Title: Trypanosoma cruzi Tc00.1047053510339.74 (Mitochondrial carrier protein, putative) [Q4DA69]

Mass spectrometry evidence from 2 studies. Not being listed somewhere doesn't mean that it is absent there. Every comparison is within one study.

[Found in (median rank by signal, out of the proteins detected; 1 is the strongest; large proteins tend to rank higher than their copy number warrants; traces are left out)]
• epimastigotes: #620 of 7500 (1 study)
• amastigotes: #640 of 4700 (1 study)
• cultured cells: #850 of 3200 (1 study)
• trypomastigotes: #1000 of 3400 (1 study)
• cultured cells (Trypanosoma cruzi with Rattus norvegicus): #1000 of 3100 (1 study)

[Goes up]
• cell-derived trypomastigotes vs epimastigotes — Trypanosoma cruzi Sylvio X10 cell culture-derived trypomastigotes from infected H9-C2 cardiomyocyte cultures vs Trypanosoma cruzi Sylvio X10 epimastigotes from axenic culture — 2.6x (n=4)